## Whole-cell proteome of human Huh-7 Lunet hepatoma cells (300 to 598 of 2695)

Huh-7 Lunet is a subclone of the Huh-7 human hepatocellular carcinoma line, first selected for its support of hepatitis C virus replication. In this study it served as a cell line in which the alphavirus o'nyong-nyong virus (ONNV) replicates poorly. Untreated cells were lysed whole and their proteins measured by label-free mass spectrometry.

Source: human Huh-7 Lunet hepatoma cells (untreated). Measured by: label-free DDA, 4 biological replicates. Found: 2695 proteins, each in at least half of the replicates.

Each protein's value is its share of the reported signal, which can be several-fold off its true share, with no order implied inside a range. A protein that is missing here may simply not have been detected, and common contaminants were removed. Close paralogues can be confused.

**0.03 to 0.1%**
{"symbol": "A1CF", "accession": "Q9NQ94", "description": "APOBEC1 complementation factor"}
{"symbol": "AADAC", "accession": "P22760", "description": "Arylacetamide deacetylase"}
{"symbol": "AARS1", "accession": "P49588", "description": "Alanine--tRNA ligase, cytoplasmic"}
{"symbol": "ABCE1", "accession": "P61221", "description": "ATP-binding cassette sub-family E member 1"}
{"symbol": "ACAA2", "accession": "P42765", "description": "3-ketoacyl-CoA thiolase, mitochondrial"}
{"symbol": "ACAT1", "accession": "P24752", "description": "Acetyl-CoA acetyltransferase, mitochondrial"}
{"symbol": "ACLY", "accession": "P53396", "description": "ATP-citrate synthase"}
{"symbol": "ACO2", "accession": "Q99798", "description": "Aconitate hydratase, mitochondrial"}
{"symbol": "ACSL3", "accession": "O95573", "description": "Fatty acid CoA ligase Acsl3"}
{"symbol": "ACTN1", "accession": "P12814", "description": "Alpha-actinin-1"}
{"symbol": "ACTR1A", "accession": "P61163", "description": "Alpha-centractin"}
{"symbol": "ACTR3", "accession": "P61158", "description": "Actin-related protein 3"}
{"symbol": "ADH5", "accession": "P11766", "description": "Alcohol dehydrogenase class-3"}
{"symbol": "ADRM1", "accession": "Q16186", "description": "Proteasomal ubiquitin receptor ADRM1"}
{"symbol": "AGMAT", "accession": "Q9BSE5", "description": "Guanidino acid hydrolase, mitochondrial"}
{"symbol": "AHNAK", "accession": "Q09666", "description": "Neuroblast differentiation-associated protein AHNAK"}
{"symbol": "AHSA1", "accession": "O95433", "description": "Activator of 90 kDa heat shock protein ATPase homolog 1"}
{"symbol": "AIFM1", "accession": "O95831", "description": "Apoptosis-inducing factor 1, mitochondrial"}
{"symbol": "AKR1A1", "accession": "P14550", "description": "Aldo-keto reductase family 1 member A1"}
{"symbol": "ALCAM", "accession": "Q13740", "description": "CD166 antigen"}
{"symbol": "ALDH2", "accession": "P05091", "description": "Aldehyde dehydrogenase, mitochondrial"}
{"symbol": "ALDH7A1", "accession": "P49419", "description": "Alpha-aminoadipic semialdehyde dehydrogenase"}
{"symbol": "ALYREF", "accession": "Q86V81", "description": "THO complex subunit 4"}
{"symbol": "ANXA4", "accession": "P09525", "description": "Annexin A4"}
{"symbol": "ANXA6", "accession": "P08133", "description": "Annexin A6"}
{"symbol": "APEX1", "accession": "P27695", "description": "DNA repair nuclease/redox regulator APEX1"}
{"symbol": "APRT", "accession": "P07741", "description": "Adenine phosphoribosyltransferase"}
{"symbol": "ARCN1", "accession": "P48444", "description": "Coatomer subunit delta"}
{"symbol": "ARF4", "accession": "P18085", "description": "ADP-ribosylation factor 4"}
{"symbol": "ARHGAP1", "accession": "Q07960", "description": "Rho GTPase-activating protein 1"}
{"symbol": "ARMT1", "accession": "Q9H993", "description": "Damage-control phosphatase ARMT1"}
{"symbol": "ARPC4", "accession": "P59998", "description": "Actin-related protein 2/3 complex subunit 4"}
{"symbol": "ATL3", "accession": "Q6DD88", "description": "Atlastin-3"}
{"symbol": "ATP1A1", "accession": "P05023", "description": "Sodium/potassium-transporting ATPase subunit alpha-1"}
{"symbol": "ATP2B1", "accession": "P20020", "description": "Plasma membrane calcium-transporting ATPase 1"}
{"symbol": "ATP5F1C", "accession": "P36542", "description": "ATP synthase F(1) complex subunit gamma, mitochondrial"}
{"symbol": "ATP5F1D", "accession": "P30049", "description": "ATP synthase F(1) complex subunit delta, mitochondrial"}
{"symbol": "ATP5ME", "accession": "P56385", "description": "ATP synthase F(0) complex subunit e, mitochondrial"}
{"symbol": "ATP5PB", "accession": "P24539", "description": "ATP synthase peripheral stalk subunit b, mitochondrial"}
{"symbol": "ATP5PD", "accession": "O75947", "description": "ATP synthase peripheral stalk subunit d, mitochondrial"}
{"symbol": "ATP5PF", "accession": "P18859", "description": "ATP synthase peripheral stalk subunit F6, mitochondrial"}
{"symbol": "ATP5PO", "accession": "P48047", "description": "ATP synthase peripheral stalk subunit OSCP, mitochondrial"}
{"symbol": "BANF1", "accession": "O75531", "description": "Barrier-to-autointegration factor"}
{"symbol": "BCAM", "accession": "P50895", "description": "Basal cell adhesion molecule"}
{"symbol": "BLMH", "accession": "Q13867", "description": "Bleomycin hydrolase"}
{"symbol": "C1QBP", "accession": "Q07021", "description": "Complement component 1 Q subcomponent-binding protein, mitochondrial"}
{"symbol": "CA2", "accession": "P00918", "description": "Carbonic anhydrase 2"}
{"symbol": "CALD1", "accession": "Q05682", "description": "Caldesmon"}
{"symbol": "CALU", "accession": "O43852", "description": "Calumenin"}
{"symbol": "CAPRIN1", "accession": "Q14444", "description": "Caprin-1"}
{"symbol": "CAPZA2", "accession": "P47755", "description": "F-actin-capping protein subunit alpha-2"}
{"symbol": "CAPZB", "accession": "P47756", "description": "F-actin-capping protein subunit beta"}
{"symbol": "CAT", "accession": "P04040", "description": "Catalase"}
{"symbol": "CBS", "accession": "P35520", "description": "Cystathionine beta-synthase"}
{"symbol": "CBX3", "accession": "Q13185", "description": "Chromobox protein homolog 3"}
{"symbol": "CCS", "accession": "O14618", "description": "Copper chaperone for superoxide dismutase"}
{"symbol": "CCT3", "accession": "P49368", "description": "T-complex protein 1 subunit gamma"}
{"symbol": "CDC37", "accession": "Q16543", "description": "Hsp90 co-chaperone Cdc37"}
{"symbol": "CDKN2AIPNL", "accession": "Q96HQ2", "description": "CDKN2AIP N-terminal-like protein"}
{"symbol": "CHORDC1", "accession": "Q9UHD1", "description": "Cysteine and histidine-rich domain-containing protein 1"}
{"symbol": "CKAP4", "accession": "Q07065", "description": "Cytoskeleton-associated protein 4"}
{"symbol": "CLGN", "accession": "O14967", "description": "Calmegin"}
{"symbol": "CLIC4", "accession": "Q9Y696", "description": "Chloride intracellular channel protein 4"}
{"symbol": "CNBP", "accession": "P62633", "description": "CCHC-type zinc finger nucleic acid binding protein"}
{"symbol": "CNPY2", "accession": "Q9Y2B0", "description": "Protein canopy homolog 2"}
{"symbol": "COPA", "accession": "P53621", "description": "Coatomer subunit alpha"}
{"symbol": "COPG1", "accession": "Q9Y678", "description": "Coatomer subunit gamma-1"}
{"symbol": "CORO1C", "accession": "Q9ULV4", "description": "Coronin-1C"}
{"symbol": "COX5A", "accession": "P20674", "description": "Cytochrome c oxidase subunit 5A, mitochondrial"}
{"symbol": "CPNE1", "accession": "Q99829", "description": "Copine-1"}
{"symbol": "CPS1", "accession": "P31327", "description": "Carbamoyl-phosphate synthase [ammonia], mitochondrial"}
{"symbol": "CRKL", "accession": "P46109", "description": "Crk-like protein"}
{"symbol": "CRYZ", "accession": "Q08257", "description": "Quinone oxidoreductase"}
{"symbol": "CSE1L", "accession": "P55060", "description": "Exportin-2"}
{"symbol": "CSTB", "accession": "P04080", "description": "Cystatin-B"}
{"symbol": "DCUN1D1", "accession": "Q96GG9", "description": "DCN1-like protein 1"}
{"symbol": "DDB1", "accession": "Q16531", "description": "DNA damage-binding protein 1"}
{"symbol": "DDT/DDTL", "accession": "P30046", "description": "D-dopachrome decarboxylase"}
{"symbol": "DDX5", "accession": "P17844", "description": "Probable ATP-dependent RNA helicase DDX5"}
{"symbol": "DHCR24", "accession": "Q15392", "description": "Delta(24)-sterol reductase"}
{"symbol": "DHX15", "accession": "O43143", "description": "ATP-dependent RNA helicase DHX15"}
{"symbol": "DLAT", "accession": "P10515", "description": "Dihydrolipoyllysine-residue acetyltransferase component of pyruvate dehydrogenase complex, mitochondrial"}
{"symbol": "DUSP9", "accession": "Q99956", "description": "Dual specificity protein phosphatase 9"}
{"symbol": "EBP", "accession": "Q15125", "description": "3-beta-hydroxysteroid-Delta(8),Delta(7)-isomerase"}
{"symbol": "ECH1", "accession": "Q13011", "description": "Delta(3,5)-Delta(2,4)-dienoyl-CoA isomerase, mitochondrial"}
{"symbol": "ECHS1", "accession": "P30084", "description": "Enoyl-CoA hydratase, mitochondrial"}
{"symbol": "EIF1AX/EIF1AY", "accession": "P47813", "description": "Eukaryotic translation initiation factor 1A, X-chromosomal"}
{"symbol": "EIF2S1", "accession": "P05198", "description": "Eukaryotic translation initiation factor 2 subunit 1"}
{"symbol": "EIF2S3/EIF2S3B", "accession": "P41091", "description": "Eukaryotic translation initiation factor 2 subunit 3"}
{"symbol": "EIF3B", "accession": "P55884", "description": "Eukaryotic translation initiation factor 3 subunit B"}
{"symbol": "EIF3I", "accession": "Q13347", "description": "Eukaryotic translation initiation factor 3 subunit I"}
{"symbol": "EIF4A2", "accession": "Q14240", "description": "Eukaryotic initiation factor 4A-II"}
{"symbol": "EIF4G1", "accession": "Q04637", "description": "Eukaryotic translation initiation factor 4 gamma 1"}
{"symbol": "EIF4H", "accession": "Q15056", "description": "Eukaryotic translation initiation factor 4H"}
{"symbol": "ELAVL1", "accession": "Q15717", "description": "ELAV-like protein 1"}
{"symbol": "ETF1", "accession": "P62495", "description": "Eukaryotic peptide chain release factor subunit 1"}
{"symbol": "ETFB", "accession": "P38117", "description": "Electron transfer flavoprotein subunit beta"}
{"symbol": "FADS2", "accession": "O95864", "description": "Acyl-CoA 6-desaturase"}
{"symbol": "FAU", "accession": "P62861", "description": "Ubiquitin-like FUBI-ribosomal protein eS30 fusion protein"}
{"symbol": "FDFT1", "accession": "P37268", "description": "Squalene synthase"}
{"symbol": "FKBP11", "accession": "Q9NYL4", "description": "Peptidyl-prolyl cis-trans isomerase FKBP11"}
{"symbol": "FLNA", "accession": "P21333", "description": "Filamin-A"}
{"symbol": "FLNB", "accession": "O75369", "description": "Filamin-B"}
{"symbol": "FSCN1", "accession": "Q16658", "description": "Fascin"}
{"symbol": "FUBP1", "accession": "Q96AE4", "description": "Far upstream element-binding protein 1"}
{"symbol": "G3BP2", "accession": "Q9UN86", "description": "Ras GTPase-activating protein-binding protein 2"}
{"symbol": "GLRX3", "accession": "O76003", "description": "Glutaredoxin-3"}
{"symbol": "GMFB", "accession": "P60983", "description": "Glia maturation factor beta"}
{"symbol": "GNAS", "accession": "Q5JWF2", "description": "Guanine nucleotide-binding protein G(s) subunit alpha isoforms XLas"}
{"symbol": "GNB1", "accession": "P62873", "description": "Guanine nucleotide-binding protein G(I)/G(S)/G(T) subunit beta-1"}
{"symbol": "GNPDA1", "accession": "P46926", "description": "Glucosamine-6-phosphate deaminase 1"}
{"symbol": "GOT2", "accession": "P00505", "description": "Aspartate aminotransferase, mitochondrial"}
{"symbol": "GRHPR", "accession": "Q9UBQ7", "description": "Glyoxylate reductase/hydroxypyruvate reductase"}
{"symbol": "GSTO1", "accession": "P78417", "description": "Glutathione S-transferase omega-1"}
{"symbol": "H3C15", "accession": "Q71DI3", "description": "Histone H3.2"}
{"symbol": "HACD3", "accession": "Q9P035", "description": "Very-long-chain (3R)-3-hydroxyacyl-CoA dehydratase 3"}
{"symbol": "HADH", "accession": "Q16836", "description": "Hydroxyacyl-coenzyme A dehydrogenase, mitochondrial"}
{"symbol": "HADHA", "accession": "P40939", "description": "Trifunctional enzyme subunit alpha, mitochondrial"}
{"symbol": "HDGF", "accession": "P51858", "description": "Hepatoma-derived growth factor"}
{"symbol": "HDLBP", "accession": "Q00341", "description": "Vigilin"}
{"symbol": "HM13", "accession": "Q8TCT9", "description": "Signal peptide peptidase"}
{"symbol": "HNMT", "accession": "P50135", "description": "Histamine N-methyltransferase"}
{"symbol": "HNRNPA3", "accession": "P51991", "description": "Heterogeneous nuclear ribonucleoprotein A3"}
{"symbol": "HNRNPC/HNRNPCL4/HNRNPCL1/…", "accession": "P07910", "description": "Heterogeneous nuclear ribonucleoproteins C1/C2"}
{"symbol": "HNRNPF", "accession": "P52597", "description": "Heterogeneous nuclear ribonucleoprotein F"}
{"symbol": "HNRNPH3", "accession": "P31942", "description": "Heterogeneous nuclear ribonucleoprotein H3"}
{"symbol": "HNRNPL", "accession": "P14866", "description": "Heterogeneous nuclear ribonucleoprotein L"}
{"symbol": "HSD17B10", "accession": "Q99714", "description": "3-hydroxyacyl-CoA dehydrogenase type-2"}
{"symbol": "HSD17B11", "accession": "Q8NBQ5", "description": "Estradiol 17-beta-dehydrogenase 11"}
{"symbol": "HSD17B12", "accession": "Q53GQ0", "description": "Very-long-chain 3-oxoacyl-CoA reductase"}
{"symbol": "HSPA1B/HSPA1A", "accession": "P0DMV9", "description": "Heat shock 70 kDa protein 1B"}
{"symbol": "HSPH1", "accession": "Q92598", "description": "Heat shock protein 105 kDa"}
{"symbol": "IDE", "accession": "P14735", "description": "Insulin-degrading enzyme"}
{"symbol": "IDI1", "accession": "Q13907", "description": "Isopentenyl-diphosphate Delta-isomerase 1"}
{"symbol": "IGF2BP1", "accession": "Q9NZI8", "description": "Insulin-like growth factor 2 mRNA-binding protein 1"}
{"symbol": "IGF2BP3", "accession": "O00425", "description": "Insulin-like growth factor 2 mRNA-binding protein 3"}
{"symbol": "IMPDH2", "accession": "P12268", "description": "Inosine-5'-monophosphate dehydrogenase 2"}
{"symbol": "IPO7", "accession": "O95373", "description": "Importin-7"}
{"symbol": "IRGQ", "accession": "Q8WZA9", "description": "Immunity-related GTPase family Q protein"}
{"symbol": "ITPA", "accession": "Q9BY32", "description": "Inosine triphosphate pyrophosphatase"}
{"symbol": "KHDRBS1", "accession": "Q07666", "description": "KH domain-containing, RNA-binding, signal transduction-associated protein 1"}
{"symbol": "KHSRP", "accession": "Q92945", "description": "Far upstream element-binding protein 2"}
{"symbol": "KPNA2", "accession": "P52292", "description": "Importin subunit alpha-1"}
{"symbol": "LBR", "accession": "Q14739", "description": "Delta(14)-sterol reductase LBR"}
{"symbol": "LMNA", "accession": "P02545", "description": "Prelamin-A/C"}
{"symbol": "LMNB1", "accession": "P20700", "description": "Lamin-B1"}
{"symbol": "LRPAP1", "accession": "P30533", "description": "Alpha-2-macroglobulin receptor-associated protein"}
{"symbol": "LRPPRC", "accession": "P42704", "description": "Leucine-rich PPR motif-containing protein, mitochondrial"}
{"symbol": "LRRC59", "accession": "Q96AG4", "description": "Leucine-rich repeat-containing protein 59"}
{"symbol": "MAPK1", "accession": "P28482", "description": "Mitogen-activated protein kinase 1"}
{"symbol": "MAPRE1", "accession": "Q15691", "description": "Microtubule-associated protein RP/EB family member 1"}
{"symbol": "MGLL", "accession": "Q99685", "description": "Monoglyceride lipase"}
{"symbol": "MGST1", "accession": "P10620", "description": "Microsomal glutathione S-transferase 1"}
{"symbol": "MIX23", "accession": "Q4VC31", "description": "Protein MIX23"}
{"symbol": "MPST", "accession": "P25325", "description": "3-mercaptopyruvate sulfurtransferase"}
{"symbol": "MRPL12", "accession": "P52815", "description": "Large ribosomal subunit protein bL12m"}
{"symbol": "MSN", "accession": "P26038", "description": "Moesin"}
{"symbol": "MT-CO2", "accession": "P00403", "description": "Cytochrome c oxidase subunit 2"}
{"symbol": "MTAP", "accession": "Q13126", "description": "S-methyl-5'-thioadenosine phosphorylase"}
{"symbol": "MTPN", "accession": "P58546", "description": "Myotrophin"}
{"symbol": "MTTP", "accession": "P55157", "description": "Microsomal triglyceride transfer protein large subunit"}
{"symbol": "MVD", "accession": "P53602", "description": "Diphosphomevalonate decarboxylase"}
{"symbol": "MYL6", "accession": "P60660", "description": "Myosin light polypeptide 6"}
{"symbol": "NAP1L4", "accession": "Q99733", "description": "Nucleosome assembly protein 1-like 4"}
{"symbol": "NASP", "accession": "P49321", "description": "Nuclear autoantigenic sperm protein"}
{"symbol": "NAXE", "accession": "Q8NCW5", "description": "NAD(P)H-hydrate epimerase"}
{"symbol": "NHERF1", "accession": "O14745", "description": "Na(+)/H(+) exchange regulatory cofactor NHE-RF1"}
{"symbol": "NME1", "accession": "P15531", "description": "Nucleoside diphosphate kinase A"}
{"symbol": "NQO1", "accession": "P15559", "description": "NAD(P)H dehydrogenase [quinone] 1"}
{"symbol": "NSDHL", "accession": "Q15738", "description": "Sterol-4-alpha-carboxylate 3-dehydrogenase, decarboxylating"}
{"symbol": "NSFL1C", "accession": "Q9UNZ2", "description": "NSFL1 cofactor p47"}
{"symbol": "NUDC", "accession": "Q9Y266", "description": "Nuclear migration protein nudC"}
{"symbol": "NUTF2", "accession": "P61970", "description": "Nuclear transport factor 2"}
{"symbol": "OAT", "accession": "P04181", "description": "Ornithine aminotransferase, mitochondrial"}
{"symbol": "PA2G4", "accession": "Q9UQ80", "description": "Proliferation-associated protein 2G4"}
{"symbol": "PABPC1", "accession": "P11940", "description": "Polyadenylate-binding protein 1"}
{"symbol": "PABPN1", "accession": "Q86U42", "description": "Polyadenylate-binding protein 2"}
{"symbol": "PAICS", "accession": "P22234", "description": "Bifunctional phosphoribosylaminoimidazole carboxylase/phosphoribosylaminoimidazole succinocarboxamide synthetase"}
{"symbol": "PARP1", "accession": "P09874", "description": "Poly [ADP-ribose] polymerase 1"}
{"symbol": "PCMT1", "accession": "P22061", "description": "Protein-L-isoaspartate(D-aspartate) O-methyltransferase"}
{"symbol": "PCYOX1", "accession": "Q9UHG3", "description": "Prenylcysteine oxidase 1"}
{"symbol": "PDCD5", "accession": "O14737", "description": "Programmed cell death protein 5"}
{"symbol": "PFDN5", "accession": "Q99471", "description": "Prefoldin subunit 5"}
{"symbol": "PGLS", "accession": "O95336", "description": "6-phosphogluconolactonase"}
{"symbol": "PGRMC1", "accession": "O00264", "description": "Membrane-associated progesterone receptor component 1"}
{"symbol": "PLIN2", "accession": "Q99541", "description": "Perilipin-2"}
{"symbol": "PLS3", "accession": "P13797", "description": "Plastin-3"}
{"symbol": "PON2", "accession": "Q15165", "description": "Serum paraoxonase/arylesterase 2"}
{"symbol": "POR", "accession": "P16435", "description": "NADPH--cytochrome P450 reductase"}
{"symbol": "PPP1CA", "accession": "P62136", "description": "Serine/threonine-protein phosphatase PP1-alpha catalytic subunit"}
{"symbol": "PPP2R1A", "accession": "P30153", "description": "Serine/threonine-protein phosphatase 2A 65 kDa regulatory subunit A alpha isoform"}
{"symbol": "PREP", "accession": "P48147", "description": "Prolyl endopeptidase"}
{"symbol": "PRPF19", "accession": "Q9UMS4", "description": "Pre-mRNA-processing factor 19"}
{"symbol": "PRXL2A", "accession": "Q9BRX8", "description": "Peroxiredoxin-like 2A"}
{"symbol": "PSMA1", "accession": "P25786", "description": "Proteasome subunit alpha type-1"}
{"symbol": "PSMA3", "accession": "P25788", "description": "Proteasome subunit alpha type-3"}
{"symbol": "PSMA5", "accession": "P28066", "description": "Proteasome subunit alpha type-5"}
{"symbol": "PSMA6", "accession": "P60900", "description": "Proteasome subunit alpha type-6"}
{"symbol": "PSMA7", "accession": "O14818", "description": "Proteasome subunit alpha type-7"}
{"symbol": "PSMB1", "accession": "P20618", "description": "Proteasome subunit beta type-1"}
{"symbol": "PSMB3", "accession": "P49720", "description": "Proteasome subunit beta type-3"}
{"symbol": "PSMB4", "accession": "P28070", "description": "Proteasome subunit beta type-4"}
{"symbol": "PSMB5", "accession": "P28074", "description": "Proteasome subunit beta type-5"}
{"symbol": "PSMC3", "accession": "P17980", "description": "26S proteasome regulatory subunit 6A"}
{"symbol": "PSMD11", "accession": "O00231", "description": "26S proteasome non-ATPase regulatory subunit 11"}
{"symbol": "PSMD12", "accession": "O00232", "description": "26S proteasome non-ATPase regulatory subunit 12"}
{"symbol": "PSMD14", "accession": "O00487", "description": "26S proteasome non-ATPase regulatory subunit 14"}
{"symbol": "PSMD2", "accession": "Q13200", "description": "26S proteasome non-ATPase regulatory subunit 2"}
{"symbol": "PSME3", "accession": "P61289", "description": "Proteasome activator complex subunit 3"}
{"symbol": "PSPH", "accession": "P78330", "description": "Phosphoserine phosphatase"}
{"symbol": "QDPR", "accession": "P09417", "description": "Dihydropteridine reductase"}
{"symbol": "QPRT", "accession": "Q15274", "description": "Nicotinate-nucleotide pyrophosphorylase [carboxylating]"}
{"symbol": "RAB14", "accession": "P61106", "description": "Ras-related protein Rab-14"}
{"symbol": "RAB2A/RAB2B", "accession": "P61019", "description": "Ras-related protein Rab-2A"}
{"symbol": "RAB5C", "accession": "P51148", "description": "Ras-related protein Rab-5C"}
{"symbol": "RAB7A", "accession": "P51149", "description": "Ras-related protein Rab-7a"}
{"symbol": "RAC1/RAC3", "accession": "P63000", "description": "Ras-related C3 botulinum toxin substrate 1"}
{"symbol": "RAD23A", "accession": "P54725", "description": "UV excision repair protein RAD23 homolog A"}
{"symbol": "RAP1B/RAP1BL", "accession": "P61224", "description": "Ras-related protein Rap-1b"}
{"symbol": "RBBP4", "accession": "Q09028", "description": "Histone-binding protein RBBP4"}
{"symbol": "RCC2", "accession": "Q9P258", "description": "Protein RCC2"}
{"symbol": "RDX", "accession": "P35241", "description": "Radixin"}
{"symbol": "RHOA", "accession": "P61586", "description": "Transforming protein RhoA"}
{"symbol": "RIDA", "accession": "P52758", "description": "2-iminobutanoate/2-iminopropanoate deaminase"}
{"symbol": "RPL10", "accession": "P27635", "description": "Large ribosomal subunit protein uL16"}
{"symbol": "RPL12", "accession": "P30050", "description": "Large ribosomal subunit protein uL11"}
{"symbol": "RPL17", "accession": "P18621", "description": "Large ribosomal subunit protein uL22"}
{"symbol": "RPL18A", "accession": "Q02543", "description": "Large ribosomal subunit protein eL20"}
{"symbol": "RPL19", "accession": "P84098", "description": "Large ribosomal subunit protein eL19"}
{"symbol": "RPL28", "accession": "P46779", "description": "Large ribosomal subunit protein eL28"}
{"symbol": "RPL36", "accession": "Q9Y3U8", "description": "Large ribosomal subunit protein eL36"}
{"symbol": "RPL37A", "accession": "P61513", "description": "Large ribosomal subunit protein eL43"}
{"symbol": "RPL38", "accession": "P63173", "description": "Large ribosomal subunit protein eL38"}
{"symbol": "RPL7A", "accession": "P62424", "description": "Large ribosomal subunit protein eL8"}
{"symbol": "RPL8", "accession": "P62917", "description": "Large ribosomal subunit protein uL2"}
{"symbol": "RPS11", "accession": "P62280", "description": "Small ribosomal subunit protein uS17"}
{"symbol": "RPS15", "accession": "P62841", "description": "Small ribosomal subunit protein uS19"}
{"symbol": "RPS15A", "accession": "P62244", "description": "Small ribosomal subunit protein uS8"}
{"symbol": "RPS6KA3", "accession": "P51812", "description": "Ribosomal protein S6 kinase alpha-3"}
{"symbol": "RTN4", "accession": "Q9NQC3", "description": "Reticulon-4"}
{"symbol": "SARNP", "accession": "P82979", "description": "SAP domain-containing ribonucleoprotein"}
{"symbol": "SCFD1", "accession": "Q8WVM8", "description": "Sec1 family domain-containing protein 1"}
{"symbol": "SCP2", "accession": "P22307", "description": "Sterol carrier protein 2"}
{"symbol": "SDHA", "accession": "P31040", "description": "Succinate dehydrogenase [ubiquinone] flavoprotein subunit, mitochondrial"}
{"symbol": "SEC23A", "accession": "Q15436", "description": "Protein transport protein Sec23A"}
{"symbol": "SEPTIN11", "accession": "Q9NVA2", "description": "Septin-11"}
{"symbol": "SEPTIN2", "accession": "Q15019", "description": "Septin-2"}
{"symbol": "SF3A1", "accession": "Q15459", "description": "Splicing factor 3A subunit 1"}
{"symbol": "SKP1", "accession": "P63208", "description": "S-phase kinase-associated protein 1"}
{"symbol": "SLC25A1", "accession": "P53007", "description": "Tricarboxylate transport protein, mitochondrial"}
{"symbol": "SLC25A13", "accession": "Q9UJS0", "description": "Electrogenic aspartate/glutamate antiporter SLC25A13, mitochondrial"}
{"symbol": "SLC25A6", "accession": "P12236", "description": "ADP/ATP translocase 3"}
{"symbol": "SLC3A2", "accession": "P08195", "description": "Amino acid transporter heavy chain SLC3A2"}
{"symbol": "SNRPD1", "accession": "P62314", "description": "Small nuclear ribonucleoprotein Sm D1"}
{"symbol": "SNRPD2", "accession": "P62316", "description": "Small nuclear ribonucleoprotein Sm D2"}
{"symbol": "SNRPD3", "accession": "P62318", "description": "Small nuclear ribonucleoprotein Sm D3"}
{"symbol": "SNU13", "accession": "P55769", "description": "NHP2-like protein 1"}
{"symbol": "SPTBN1", "accession": "Q01082", "description": "Spectrin beta chain, non-erythrocytic 1"}
{"symbol": "SRP9", "accession": "P49458", "description": "Signal recognition particle 9 kDa protein"}
{"symbol": "SRSF2", "accession": "Q01130", "description": "Serine/arginine-rich splicing factor 2"}
{"symbol": "SRSF3", "accession": "P84103", "description": "Serine/arginine-rich splicing factor 3"}
{"symbol": "SRSF6", "accession": "Q13247", "description": "Serine/arginine-rich splicing factor 6"}
{"symbol": "SSBP1", "accession": "Q04837", "description": "Single-stranded DNA-binding protein, mitochondrial"}
{"symbol": "SUGT1", "accession": "Q9Y2Z0", "description": "Protein SGT1 homolog"}
{"symbol": "SURF4", "accession": "O15260", "description": "Surfeit locus protein 4"}
{"symbol": "TARDBP", "accession": "Q13148", "description": "TAR DNA-binding protein 43"}
{"symbol": "TBCA", "accession": "O75347", "description": "Tubulin-specific chaperone A"}
{"symbol": "TFG", "accession": "Q92734", "description": "Protein TFG"}
{"symbol": "TFRC", "accession": "P02786", "description": "Transferrin receptor protein 1"}
{"symbol": "TKT", "accession": "P29401", "description": "Transketolase"}
{"symbol": "TLN1", "accession": "Q9Y490", "description": "Talin-1"}
{"symbol": "TMED10", "accession": "P49755", "description": "Transmembrane emp24 domain-containing protein 10"}
{"symbol": "TMX2", "accession": "Q9Y320", "description": "Thioredoxin-related transmembrane protein 2"}
{"symbol": "TOMM40", "accession": "O96008", "description": "Mitochondrial import receptor subunit TOM40 homolog"}
{"symbol": "TPD52L2", "accession": "O43399", "description": "Tumor protein D54"}
{"symbol": "TPM3", "accession": "P06753", "description": "Tropomyosin alpha-3 chain"}
{"symbol": "TPR", "accession": "P12270", "description": "Nucleoprotein TPR"}
{"symbol": "TRIM28", "accession": "Q13263", "description": "Transcription intermediary factor 1-beta"}
{"symbol": "TXNDC5", "accession": "Q8NBS9", "description": "Thioredoxin domain-containing protein 5"}
{"symbol": "U2AF1/U2AF1L4", "accession": "Q01081", "description": "Splicing factor U2AF 35 kDa subunit"}
{"symbol": "U2AF2", "accession": "P26368", "description": "Splicing factor U2AF 65 kDa subunit"}
{"symbol": "UBE2N/UBE2NL", "accession": "P61088", "description": "Ubiquitin-conjugating enzyme E2 N"}
{"symbol": "UBE2V1", "accession": "Q13404", "description": "Ubiquitin-conjugating enzyme E2 variant 1"}
{"symbol": "UFM1", "accession": "P61960", "description": "Ubiquitin-fold modifier 1"}
{"symbol": "UGP2", "accession": "Q16851", "description": "UTP--glucose-1-phosphate uridylyltransferase"}
{"symbol": "UQCRC1", "accession": "P31930", "description": "Cytochrome b-c1 complex subunit 1, mitochondrial"}
{"symbol": "USP14", "accession": "P54578", "description": "Ubiquitin carboxyl-terminal hydrolase 14"}
{"symbol": "USP5", "accession": "P45974", "description": "Ubiquitin carboxyl-terminal hydrolase 5"}
{"symbol": "VAPA", "accession": "Q9P0L0", "description": "Vesicle-associated membrane protein-associated protein A"}
{"symbol": "VARS1", "accession": "P26640", "description": "Valine--tRNA ligase"}
{"symbol": "VAT1", "accession": "Q99536", "description": "Synaptic vesicle membrane protein VAT-1 homolog"}
{"symbol": "VCL", "accession": "P18206", "description": "Vinculin"}
{"symbol": "VDAC3", "accession": "Q9Y277", "description": "Non-selective voltage-gated ion channel VDAC3"}
{"symbol": "VIL1", "accession": "P09327", "description": "Villin-1"}
{"symbol": "VSNL1", "accession": "P62760", "description": "Visinin-like protein 1"}
{"symbol": "VTA1", "accession": "Q9NP79", "description": "Vacuolar protein sorting-associated protein VTA1 homolog"}
{"symbol": "WDR1", "accession": "O75083", "description": "WD repeat-containing protein 1"}
{"symbol": "YBX1", "accession": "P67809", "description": "Y-box-binding protein 1"}
{"symbol": "YWHAH", "accession": "Q04917", "description": "14-3-3 protein eta"}